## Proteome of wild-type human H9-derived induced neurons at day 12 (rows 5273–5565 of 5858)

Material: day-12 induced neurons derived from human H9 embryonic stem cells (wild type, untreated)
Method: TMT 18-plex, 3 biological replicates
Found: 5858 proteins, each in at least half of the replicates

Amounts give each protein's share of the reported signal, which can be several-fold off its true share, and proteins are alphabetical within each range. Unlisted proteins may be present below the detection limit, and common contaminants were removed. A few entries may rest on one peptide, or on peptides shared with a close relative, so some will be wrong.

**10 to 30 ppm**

| Symbol | Protein |
| --- | --- |
| ABCD1 | ATP-binding cassette sub-family D member 1 |
| ABHD11 | sn-1-specific diacylglycerol lipase ABHD11 |
| ABTB2 | Ankyrin repeat and BTB/POZ domain-containing protein 2 |
| ADAM9 | Disintegrin and metalloproteinase domain-containing protein 9 |
| AGPAT3 | 1-acyl-sn-glycerol-3-phosphate acyltransferase gamma |
| AKAP11 | A-kinase anchor protein 11 |
| ALDH1A1 | Aldehyde dehydrogenase 1A1 |
| ANKRD52 | Serine/threonine-protein phosphatase 6 regulatory ankyrin repeat subunit C |
| ANLN | Anillin |
| AP4B1 | AP-4 complex subunit beta-1 |
| ATAD1 | Outer mitochondrial transmembrane helix translocase |
| ATF6B | Cyclic AMP-dependent transcription factor ATF-6 beta |
| ATG16L1 | Autophagy-related protein 16-1 |
| ATP6V1G1 | V-type proton ATPase subunit G 1 |
| ATR | Serine/threonine-protein kinase ATR |
| BRCC3 | Lys-63-specific deubiquitinase BRCC36 |
| CCDC85C | Coiled-coil domain-containing protein 85C |
| CCDC9 | Coiled-coil domain-containing protein 9 |
| CDK4 | Cyclin-dependent kinase 4 |
| CDNF | Cerebral dopamine neurotrophic factor |
| CEP68 | Centrosomal protein of 68 kDa |
| CEP78 | Centrosomal protein of 78 kDa |
| CHAF1A | Chromatin assembly factor 1 subunit A |
| CIAO2A | Cytosolic iron-sulfur assembly component 2A |
| CLASRP | CLK4-associating serine/arginine rich protein |
| CMIP | C-Maf-inducing protein |
| CNIH4 | Protein cornichon homolog 4 |
| COLGALT2 | Procollagen galactosyltransferase 2 |
| CRTAP | Cartilage-associated protein |
| CUL4A | Cullin-4A |
| CUSTOS | Protein CUSTOS |
| CYP2U1 | Cytochrome P450 2U1 |
| DACT3 | Dapper homolog 3 |
| DCAF8 | DDB1- and CUL4-associated factor 8 |
| DDX59 | Probable ATP-dependent RNA helicase DDX59 |
| DPP10 | Inactive dipeptidyl peptidase 10 |
| DRAXIN | Draxin |
| FASTKD1 | FAST kinase domain-containing protein 1, mitochondrial |
| FBXO28 | F-box only protein 28 |
| FHL3 | Four and a half LIM domains protein 3 |
| FIG4 | Polyphosphoinositide phosphatase |
| FLCN | Folliculin |
| GALT | Galactose-1-phosphate uridylyltransferase |
| GNG5 | Guanine nucleotide-binding protein G(I)/G(S)/G(O) subunit gamma-5 |
| GNPAT | Dihydroxyacetone phosphate acyltransferase |
| GPAA1 | GPI-anchor transamidase component GPAA1 |
| GPAT4 | Glycerol-3-phosphate acyltransferase 4 |
| GPRASP2 | G-protein coupled receptor-associated sorting protein 2 |
| HACE1 | E3 ubiquitin-protein ligase HACE1 |
| HS2ST1 | Heparan sulfate 2-O-sulfotransferase 1 |
| IP6K1 | Inositol hexakisphosphate kinase 1 |
| KIFC1 | Kinesin-like protein KIFC1 |
| KIRREL2 | Kin of IRRE-like protein 2 |
| KRTCAP2 | Dolichyl-diphosphooligosaccharide--protein glycosyltransferase subunit KCP2 |
| L3MBTL2 | Lethal(3)malignant brain tumor-like protein 2 |
| LAMTOR1 | Ragulator complex protein LAMTOR1 |
| LAMTOR5 | Ragulator complex protein LAMTOR5 |
| LRCH3 | DISP complex protein LRCH3 |
| LRRC41 | Leucine-rich repeat-containing protein 41 |
| LRRC8B | Volume-regulated anion channel subunit LRRC8B |
| MAP9 | Microtubule-associated protein 9 |
| MCF2L | Guanine nucleotide exchange factor DBS |
| MED22 | Mediator of RNA polymerase II transcription subunit 22 |
| MEN1 | Menin |
| METTL26 | Methyltransferase-like 26 |
| MFHAS1 | Malignant fibrous histiocytoma-amplified sequence 1 |
| MIB2 | E3 ubiquitin-protein ligase MIB2 |
| MRPL17 | Large ribosomal subunit protein bL17m |
| MRPL35 | Large ribosomal subunit protein bL35m |
| MRTO4 | mRNA turnover protein 4 homolog |
| MT-ND1 | NADH-ubiquinone oxidoreductase chain 1 |
| MTMR3 | Phosphatidylinositol-3,5-bisphosphate 3-phosphatase MTMR3 |
| NAPRT | Nicotinate phosphoribosyltransferase |
| NCKAP5L | Nck-associated protein 5-like |
| NKIRAS2 | NF-kappa-B inhibitor-interacting Ras-like protein 2 |
| NTRK1 | High affinity nerve growth factor receptor |
| NUDT4 | Diphosphoinositol polyphosphate phosphohydrolase 2 |
| OGFR | Opioid growth factor receptor |
| OSBPL2 | Oxysterol-binding protein-related protein 2 |
| PALMD | Palmdelphin |
| PANK1 | Pantothenate kinase 1 |
| PCBD2 | Pterin-4-alpha-carbinolamine dehydratase 2 |
| PCDH17 | Protocadherin-17 |
| PCLO | Protein piccolo |
| PHACTR1 | Phosphatase and actin regulator 1 |
| PHC1 | Polyhomeotic-like protein 1 |
| PHLPP1 | PH domain leucine-rich repeat-containing protein phosphatase 1 |
| PIR | Pirin |
| PNKD | Probable thioesterase PNKD |
| PNO1 | RNA-binding protein PNO1 |
| POLD1 | DNA polymerase delta catalytic subunit |
| POLR3F | DNA-directed RNA polymerase III subunit RPC6 |
| POM121 | Nuclear envelope pore membrane protein POM 121 |
| PRKACA | cAMP-dependent protein kinase catalytic subunit alpha |
| QSOX2 | Sulfhydryl oxidase 2 |
| RAPGEF2 | Rap guanine nucleotide exchange factor 2 |
| RASA3 | Ras GTPase-activating protein 3 |
| RBMX2 | RNA-binding motif protein, X-linked 2 |
| RIC8B | Chaperone Ric-8B |
| RIOX2 | Ribosomal oxygenase 2 |
| RPF2 | Ribosome production factor 2 homolog |
| RSRC2 | Arginine/serine-rich coiled-coil protein 2 |
| SCFD2 | Sec1 family domain-containing protein 2 |
| SETD5 | Histone-lysine N-methyltransferase SETD5 |
| SHMT1 | Serine hydroxymethyltransferase, cytosolic |
| SHPRH | E3 ubiquitin-protein ligase SHPRH |
| SHROOM2 | Protein Shroom2 |
| SLC1A5 | Neutral amino acid transporter B(0) |
| SLC25A21 | Mitochondrial 2-oxodicarboxylate carrier |
| SLC41A3 | Solute carrier family 41 member 3 |
| SMS | Spermine synthase |
| SP3 | Transcription factor Sp3 |
| SPATS2 | Spermatogenesis-associated serine-rich protein 2 |
| SPIRE1 | Protein spire homolog 1 |
| SS18L1 | Calcium-responsive transactivator |
| ST13P4 | Putative protein FAM10A4 |
| STARD3NL | STARD3 N-terminal-like protein |
| STK25 | Serine/threonine-protein kinase 25 |
| STK26 | Serine/threonine-protein kinase 26 |
| STK4 | Serine/threonine-protein kinase 4 |
| TACC1 | Transforming acidic coiled-coil-containing protein 1 |
| TAF12 | Transcription initiation factor TFIID subunit 12 |
| TAF2 | Transcription initiation factor TFIID subunit 2 |
| TBC1D9 | TBC1 domain family member 9 |
| THY1 | Thy-1 membrane glycoprotein |
| TMEM164 | Transmembrane protein 164 |
| TMEM209 | Transmembrane protein 209 |
| TMEM230 | Transmembrane protein 230 |
| TNRC6A | Trinucleotide repeat-containing gene 6A protein |
| TPRKB | EKC/KEOPS complex subunit TPRKB |
| TRAFD1 | TRAF-type zinc finger domain-containing protein 1 |
| TRAM1 | Translocating chain-associated membrane protein 1 |
| TRO | Trophinin |
| TRPM7 | Transient receptor potential cation channel subfamily M member 7 |
| TTC17 | Tetratricopeptide repeat protein 17 |
| TWNK | Twinkle mtDNA helicase |
| UFSP2 | Ufm1-specific protease 2 |
| ULK2 | Serine/threonine-protein kinase ULK2 |
| UNC119 | Protein unc-119 homolog A |
| UQCC1 | Ubiquinol-cytochrome c reductase complex assembly factor 1 |
| WDR74 | WD repeat-containing protein 74 |
| ZC3HAV1 | Zinc finger CCCH-type antiviral protein 1 |
| ZDHHC5 | Palmitoyltransferase ZDHHC5 |
| ZFYVE21 | Zinc finger FYVE domain-containing protein 21 |
| ZHX2 | Zinc fingers and homeoboxes protein 2 |
| ZKSCAN8 | Zinc finger protein with KRAB and SCAN domains 8 |
| ZNRF2 | E3 ubiquitin-protein ligase ZNRF2 |

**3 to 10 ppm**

| Symbol | Name |
| --- | --- |
| ACAP3 | Arf-GAP with coiled-coil, ANK repeat and PH domain-containing protein 3 |
| ACSL6 | Long-chain-fatty-acid--CoA ligase 6 |
| ADAM22 | Disintegrin and metalloproteinase domain-containing protein 22 |
| ALAS1 | 5-aminolevulinate synthase, non-specific, mitochondrial |
| ALS2 | Alsin |
| ANAPC2 | Anaphase-promoting complex subunit 2 |
| ANGPTL2 | Angiopoietin-related protein 2 |
| ANK1 | Ankyrin-1 |
| ARL5B | ADP-ribosylation factor-like protein 5B |
| ARPC1B | Actin-related protein 2/3 complex subunit 1B |
| ASTN1 | Astrotactin-1 |
| BCORL1 | BCL-6 corepressor-like protein 1 |
| BLOC1S3 | Biogenesis of lysosome-related organelles complex 1 subunit 3 |
| BLTP3A | Bridge-like lipid transfer protein family member 3A |
| CAMSAP3 | Calmodulin-regulated spectrin-associated protein 3 |
| CASKIN1 | Caskin-1 |
| CCDC82 | Coiled-coil domain-containing protein 82 |
| CD99L2 | CD99 antigen-like protein 2 |
| CEP43 | Centrosomal protein 43 |
| COQ5 | 2-methoxy-6-polyprenyl-1,4-benzoquinol methylase, mitochondrial |
| CRABP1 | Cellular retinoic acid-binding protein 1 |
| CTSF | Cathepsin F |
| DCP2 | m7GpppN-mRNA hydrolase |
| DGKE | Diacylglycerol kinase epsilon |
| DIXDC1 | Dixin |
| DNAJB12 | DnaJ homolog subfamily B member 12 |
| DPP9 | Dipeptidyl peptidase 9 |
| ECT2 | Protein ECT2 |
| EFCAB14 | EF-hand calcium-binding domain-containing protein 14 |
| EFS | Embryonal Fyn-associated substrate |
| EIF6 | Eukaryotic translation initiation factor 6 |
| ELP2 | Elongator complex protein 2 |
| ENPP4 | Bis(5'-adenosyl)-triphosphatase ENPP4 |
| EPC1 | Enhancer of polycomb homolog 1 |
| EYA4 | Protein phosphatase EYA4 |
| FAAP100 | Fanconi anemia core complex-associated protein 100 |
| FAM133B | Protein FAM133B |
| FAM171B | Protein FAM171B |
| FBXO30 | F-box only protein 30 |
| FBXW11 | F-box/WD repeat-containing protein 11 |
| FHL1 | Four and a half LIM domains protein 1 |
| FRMPD1 | FERM and PDZ domain-containing protein 1 |
| FSBP | Fibrinogen silencer-binding protein |
| GFM2 | Ribosome-releasing factor 2, mitochondrial |
| GMPPB | Mannose-1-phosphate guanylyltransferase catalytic subunit beta |
| GRB10 | Growth factor receptor-bound protein 10 |
| GSDME | Gasdermin-E |
| GTPBP3 | 5-taurinomethyluridine-[tRNA] synthase subunit GTPB3, mitochondrial |
| HAUS5 | HAUS augmin-like complex subunit 5 |
| HDHD3 | Haloacid dehalogenase-like hydrolase domain-containing protein 3 |
| HLA-C | HLA class I histocompatibility antigen, C alpha chain |
| HMBOX1 | Homeobox-containing protein 1 |
| ISL1 | Insulin gene enhancer protein ISL-1 |
| ITPRID2 | Protein ITPRID2 |
| KANK1 | KN motif and ankyrin repeat domain-containing protein 1 |
| KBTBD7 | Kelch repeat and BTB domain-containing protein 7 |
| KCTD5 | BTB/POZ domain-containing protein KCTD5 |
| KLHL26 | Kelch-like protein 26 |
| KMT5B | Histone-lysine N-methyltransferase KMT5B |
| MAP3K4 | Mitogen-activated protein kinase kinase kinase 4 |
| MGRN1 | E3 ubiquitin-protein ligase MGRN1 |
| MICALL2 | MICAL-like protein 2 |
| MLLT3 | Protein AF-9 |
| MRC2 | C-type mannose receptor 2 |
| MRPL18 | Large ribosomal subunit protein uL18m |
| MRPL42 | Large ribosomal subunit protein mL42 |
| MRPS6 | Small ribosomal subunit protein bS6m |
| NDST1 | Bifunctional heparan sulfate N-deacetylase/N-sulfotransferase 1 |
| NECTIN2 | Nectin-2 |
| NEPRO | Nucleolus and neural progenitor protein |
| NLRP2 | NACHT, LRR and PYD domains-containing protein 2 |
| NPTXR | Neuronal pentraxin receptor |
| NRGN | Neurogranin |
| NSMCE1 | Non-structural maintenance of chromosomes element 1 homolog |
| NT5DC1 | 5'-nucleotidase domain-containing protein 1 |
| OSBPL11 | Oxysterol-binding protein-related protein 11 |
| OSTM1 | Osteopetrosis-associated transmembrane protein 1 |
| OTULIN | Ubiquitin thioesterase otulin |
| PASK | PAS domain-containing serine/threonine-protein kinase |
| PAXIP1 | PAX-interacting protein 1 |
| PCDH1 | Protocadherin-1 |
| PCIF1 | mRNA (2'-O-methyladenosine-N(6)-)-methyltransferase |
| PGPEP1 | Pyroglutamyl-peptidase 1 |
| PHLDB2 | Pleckstrin homology-like domain family B member 2 |
| PKP4 | Plakophilin-4 |
| PLCD3 | 1-phosphatidylinositol 4,5-bisphosphate phosphodiesterase delta-3 |
| PNPLA4 | Patatin-like phospholipase domain-containing protein 4 |
| POLR3E | DNA-directed RNA polymerase III subunit RPC5 |
| PPP3CA | Protein phosphatase 3 catalytic subunit alpha |
| PRKCG | Protein kinase C gamma type |
| PTGS1 | Prostaglandin G/H synthase 1 |
| PTP4A3 | Protein tyrosine phosphatase type IVA 3 |
| RADIL | Ras-associating and dilute domain-containing protein |
| RECQL5 | ATP-dependent DNA helicase Q5 |
| RELL1 | RELT-like protein 1 |
| RGS20 | Regulator of G-protein signaling 20 |
| RMI1 | RecQ-mediated genome instability protein 1 |
| RPP25 | Ribonuclease P protein subunit p25 |
| RPS27A | Ubiquitin-ribosomal protein eS31 fusion protein |
| RPS6KA5 | Ribosomal protein S6 kinase alpha-5 |
| RPS6KA6 | Ribosomal protein S6 kinase alpha-6 |
| RRAGB | Ras-related GTP-binding protein B |
| RRAS | Ras-related protein R-Ras |
| RRM2 | Ribonucleoside-diphosphate reductase subunit M2 |
| RUSF1 | RUS family member 1 |
| SCMH1 | Polycomb protein SCMH1 |
| SERPING1 | Plasma protease C1 inhibitor |
| SFXN3 | Sideroflexin-3 |
| SHC1 | SHC-transforming protein 1 |
| SIPA1 | Signal-induced proliferation-associated protein 1 |
| SLC25A15 | Mitochondrial ornithine transporter 1 |
| SLC44A3 | Choline transporter-like protein 3 |
| SLC9A6 | Sodium/hydrogen exchanger 6 |
| SORT1 | Sortilin |
| SPICE1 | Spindle and centriole-associated protein 1 |
| SPRYD7 | SPRY domain-containing protein 7 |
| STMN4 | Stathmin-4 |
| STRIP2 | Striatin-interacting protein 2 |
| STX6 | Syntaxin-6 |
| TAF1C | TATA box-binding protein-associated factor RNA polymerase I subunit C |
| TJP2 | Tight junction protein 2 |
| TRIM21 | E3 ubiquitin-protein ligase TRIM21 |
| TRMT10A | tRNA methyltransferase 10 homolog A |
| TSR3 | 18S rRNA aminocarboxypropyltransferase |
| TTC27 | Tetratricopeptide repeat protein 27 |
| TTI2 | TELO2-interacting protein 2 |
| TTLL1 | Polyglutamylase complex subunit TTLL1 |
| TTLL7 | Tubulin polyglutamylase TTLL7 |
| UBE2C | Ubiquitin-conjugating enzyme E2 C |
| UBE2S | Ubiquitin-conjugating enzyme E2 S |
| UEVLD | Ubiquitin-conjugating enzyme E2 variant 3 |
| UROD | Uroporphyrinogen decarboxylase |
| USP42 | Ubiquitin carboxyl-terminal hydrolase 42 |
| VEZT | F8W8C2_HUMAN Vezatin |
| VPS13B | Intermembrane lipid transfer protein VPS13B |
| WASF3 | Actin-binding protein WASF3 |
| WASHC2C | WASH complex subunit 2C |
| WDR25 | WD repeat-containing protein 25 |
| YIF1A | Protein YIF1A |
| ZBTB34 | Zinc finger and BTB domain-containing protein 34 |
| ZFTA | Zinc finger translocation-associated protein |
| ZMYND11 | Zinc finger MYND domain-containing protein 11 |
| ZNF217 | Zinc finger protein 217 |
| ZNF646 | Zinc finger protein 646 |
| ZNHIT6 | Box C/D snoRNA protein 1 |
| ZSWIM8 | Zinc finger SWIM domain-containing protein 8 |